Rattus norvegicus Add1 (Alpha-adducin)

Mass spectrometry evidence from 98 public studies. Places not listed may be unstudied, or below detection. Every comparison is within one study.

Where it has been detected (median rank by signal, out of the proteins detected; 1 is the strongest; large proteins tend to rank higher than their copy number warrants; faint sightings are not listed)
• medial prefrontal cortex | #120 of 4500 (1 study)
• cerebellum molecular layer | #170 of 5100 (1 study)
• blood | #92 of 1400 (1 study)
• cerebellar white matter | #200 of 4900 (1 study)
• medial amygdala | #210 of 4500 (1 study)
• neocortex | #190 of 3300 (1 study)
• nucleus accumbens | #280 of 5900 (2 studies)
• hippocampus | #270 of 4000 (11 studies, middle half 200 to 310)
• cortical neurons | #250 of 3300 (2 studies, 160 to 350)
• lateral septum | #300 of 3800 (1 study)
• cerebral cortex | #310 of 3900 (1 study)
• trigeminal ganglion | #370 of 4800 (1 study)
• visual cortex | #240 of 1900 (1 study)
• frontal cortex | #420 of 5800 (2 studies, 390 to 460)
• brain | #370 of 2800 (7 studies, 210 to 1300)
• primitive heart tube | #650 of 7100 (1 study)
• spinal cord | #580 of 5500 (4 studies, 350 to 860)
• lung | #560 of 5100 (3 studies, 550 to 650)
• kidney tubules | #650 of 5900 (1 study)
• R28 cells | #560 of 4200 (1 study)
• ovary | #460 of 2400 (1 study)
• spinal dorsal horn | #390 of 1700 (1 study)
• cochlea | #450 of 2000 (1 study)
• retina | #270 of 690 (1 study)
• kidney | #660 of 4000 (6 studies, 430 to 840)
• glomerulus | #840 of 6200 (1 study)
• neurointermediate lobe of pituitary | #920 of 7400 (2 studies, 780 to 1100)
• right atrium | #820 of 5700 (1 study)
• left atrium | #830 of 5600 (1 study)
• spleen | #620 of 2600 (1 study)
• Sertoli cells | #900 of 4400 (1 study)
• heart primordium | #1100 of 7200 (1 study)
• oligodendrocyte precursor cells | #830 of 3400 (1 study)
• cerebrospinal fluid | #460 of 990 (1 study)
• ependymal cells | #500 of 1100 (1 study)
• right ventricle | #1100 of 5300 (1 study)
• left ventricle | #1200 of 5400 (1 study)
• INS-1E cells | #1300 of 6300 (2 studies, 1300 to 1400)
• cardiomyocyte-neuron co-culture | #860 of 2500 (1 study)
• heart ventricle | #810 of 2100 (1 study)
• cultured neuronal cells | #1500 of 6300 (1 study)
• PC12 cells | #1100 of 3600 (3 studies, 630 to 1800)
• astrocytes | #1100 of 3700 (1 study)
• heart | #1200 of 4200 (9 studies, middle half 1100 to 1500)
• C6 cells | #720 of 1300 (1 study)
• thymus | #1200 of 3800 (1 study)
• spermatocytes | #1300 of 4300 (1 study)
• skeletal muscle | #1200 of 3400 (1 study)
• INS-1 832/13 cells | #1200 of 3200 (1 study)
• testis | #1300 of 3000 (4 studies, 1100 to 1900)
• heart left ventricle | #1400 of 3300 (4 studies, 720 to 1700)
• liver | #1600 of 3500 (7 studies, 830 to 2800)
• INS-1 cells | #1900 of 5000 (1 study)
• colon | #1200 of 1800 (1 study)
• cardiac fibroblasts | #1500 of 2800 (1 study)
• spermatids | #1800 of 4200 (1 study)
• prostate | #1800 of 3900 (1 study)
• cardiomyocytes | #1900 of 4000 (3 studies, 1700 to 2500)
• submandibular gland | #2200 of 4700 (1 study)
• atrial cardiomyocytes | #2100 of 4400 (1 study)
• bone marrow mesenchymal stromal cells | #2900 of 7300 (1 study)
• NR8383 cells | #3900 of 6000 (1 study)

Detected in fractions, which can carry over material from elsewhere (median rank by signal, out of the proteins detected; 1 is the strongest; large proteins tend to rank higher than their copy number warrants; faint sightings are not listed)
• hippocampus, synaptoneurosomes | #140 of 3800 (1 study)
• INS-1E cells, nucleus | #290 of 9300 (1 study)
• forebrain, postsynaptic density lattice | #63 of 360 (1 study)
• cultured neurons, membranes | #190 of 2300 (1 study)
• striatum, membranes | #250 of 2400 (1 study)
• prefrontal cortex, non-synaptic mitochondria | #180 of 960 (1 study)
• prefrontal cortex, synaptosomes | #270 of 1800 (1 study)
• frontal cortex, synaptosomes | #540 of 6700 (1 study)
• spermatids, manchette | #350 of 1700 (1 study)
• right ventricle, mitochondria | #460 of 2500 (1 study)
• INS-1E cells, cytoplasm | #1100 of 6800 (1 study)

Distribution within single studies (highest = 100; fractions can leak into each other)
• brain 100, kidney 43, lung 29, spleen 27, down to liver 5
• kidney 100, lung 82, testis 33, skeletal muscle 32
• microvascular fragment spheroids 100, angiotumoroids 44, tumor cell spheroids 37
• fractions of INS-1E cells: nucleus 100, cytoplasm 13, whole 10, membranes 2

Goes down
• angiotumoroid (tumor cells plus microvascular fragments) vs microvascular fragment spheroid [angiotumoroids of primary rat breast tumor cells co-cultured with adipose-derived microvascular fragments in low-attachment culture vs spheroids of rat adipose-derived microvascular fragments grown in low-attachment culture]: 2.1× (n=4)

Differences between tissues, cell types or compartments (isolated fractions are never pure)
• membrane fraction vs total lysate [Rattus norvegicus INS-1E cells]: 6.9× lower (n=3)
• nucleus vs total lysate [Rattus norvegicus INS-1E cells]: 8.6× higher (n=3)
• liver vs brain [Rattus norvegicus]: 21× lower (n=8, technical repeats)
• skeletal muscle vs heart [Rattus norvegicus]: 2.3× lower (n=8, technical repeats)
• leg muscle vs kidney [Rattus norvegicus]: 2.9× lower (n=4)
• testis vs liver, both fresh frozen [Rattus norvegicus]: 2.2× higher (n=4)
• testis vs kidney [Rattus norvegicus]: 2.9× lower (n=4)

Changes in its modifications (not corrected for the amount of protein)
• T614 phosphorylation (Q63028): cyclosporine A (3 weeks) vs saline vehicle [kidney of Wistar rats]: 1.4× higher (n=4)